== SPINK2 (Serine protease inhibitor Kazal-type 2), Homo sapiens ==

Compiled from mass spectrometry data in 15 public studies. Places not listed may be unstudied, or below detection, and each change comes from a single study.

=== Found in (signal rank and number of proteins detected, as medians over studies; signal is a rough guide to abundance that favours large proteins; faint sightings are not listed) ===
- semen | #89 of 1300 (2 studies, 56 to 120)
- seminal plasma | #82 of 140 (1 study)
- sperm | #880 of 2400 (8 studies, middle half 760 to 1100)
- mobilized peripheral blood CD34+ cells | #2800 of 8300 (1 study)
- leukemic stem/progenitor cells | #2900 of 7800 (1 study)
- peripheral blood leukocytes | #2300 of 4100 (1 study)
- CD34+ hematopoietic stem/progenitor cells | #4100 of 7000 (1 study)

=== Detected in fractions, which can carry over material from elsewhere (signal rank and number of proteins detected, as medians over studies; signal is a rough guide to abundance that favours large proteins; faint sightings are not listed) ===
- seminal plasma, extracellular vesicles | #76 of 720 (1 study)

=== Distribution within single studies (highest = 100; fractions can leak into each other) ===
- Kasumi-9 cells 100, TALL-104 cells 64, P12-ICHIKAWA cells 46, PF-382 cells 43, down to CCRF-CEM cells 5